**Ventricular lipids in female mice heterozygous for a dominant-negative PI3K transgene versus non-transgenic**

Ventricles came from about 20-week-old female FVB/N mice. One group carries a single copy of a heart-specific dominant-negative class IA PI3K transgene and the other no transgene. Lowering cardiac PI3K activity impairs physiological heart growth and raises susceptibility to dysfunction and atrial disease. Lipids were measured by targeted LC-MS/MS.

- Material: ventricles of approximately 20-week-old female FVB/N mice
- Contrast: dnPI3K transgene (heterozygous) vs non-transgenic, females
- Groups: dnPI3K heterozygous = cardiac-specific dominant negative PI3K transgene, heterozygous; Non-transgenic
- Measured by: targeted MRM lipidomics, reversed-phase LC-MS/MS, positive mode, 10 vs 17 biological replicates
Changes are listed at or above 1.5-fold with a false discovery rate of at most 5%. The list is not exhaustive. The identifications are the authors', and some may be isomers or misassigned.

Of 621 compounds tested, 18 were higher and 9 lower in “dnPI3K heterozygous” than in “Non-transgenic”.

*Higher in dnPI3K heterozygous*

| Name | Fold change | Replicates agreeing | q |
| --- | --- | --- | --- |
| CAR 16:0;OH | 3.5× | 9/10 | 0.0001 |
| CAR 16:1;OH | 3.4× | 10/10 | 0.0007 |
| CAR 18:1;OH | 3.4× | 10/10 | 0.0007 |
| CAR 14:1;OH | 2.9× | 10/10 | 0.001 |
| CAR 18:0;OH | 2.8× | 9/10 | 0.003 |
| CAR 14:0;OH | 2.8× | 9/10 | 0.001 |
| HexCer 18:2;O2/22:0 | 2.2× | 9/10 | 0.01 |
| CAR 16:0 | 2.1× | 9/10 | 0.003 |
| GM3 18:2;O2/24:1 | 2× | 10/10 | 0.02 |
| GM3 18:1;O2/24:0 | 2× | 10/10 | 0.002 |
| CAR 18:1 | 1.9× | 9/10 | 0.009 |
| HexCer 18:1;O2/22:0 | 1.7× | 10/10 | 0.0003 |
| PC O-44:7 | 1.7× | 10/10 | 4e-05 |
| CAR 16:1 | 1.6× | 10/10 | 0.05 |
| CAR 18:0 | 1.6× | 9/10 | 0.008 |
| HexCer 18:1;O2/20:0 | 1.6× | 10/10 | 0.009 |
| PC O-46:7 | 1.6× | 10/10 | 0.004 |
| GM3 18:1;O2/24:1 | 1.6× | 9/10 | 0.03 |

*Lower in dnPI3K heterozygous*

| Molecule | Fold change | Replicates agreeing | q |
| --- | --- | --- | --- |
| PC P-16:0/18:1 | 2× | 10/10 | 1e-09 |
| PE O-16:0/22:6 | 1.8× | 10/10 | 6e-06 |
| PE O-18:1/22:6 | 1.8× | 10/10 | 0.0007 |
| PC P-18:1/18:1 | 1.7× | 10/10 | 8e-07 |
| PE O-38:5 | 1.7× | 10/10 | 4e-05 |
| PE O-18:0/22:5 | 1.6× | 10/10 | 0.0008 |
| TG 56:8 | 1.6× | 10/10 | 0.02 |
| PE O-18:1/18:2 | 1.5× | 10/10 | 0.008 |
| PE O-18:0/22:6 | 1.5× | 10/10 | 0.0007 |

Hydroxylated long-chain acylcarnitines show the largest increases, alongside non-hydroxylated acylcarnitines, hexosylceramides and GM3 species. Ether and plasmalogen phospholipids such as PC P-16:0/18:1 and PE O-18:1/22:6 decrease.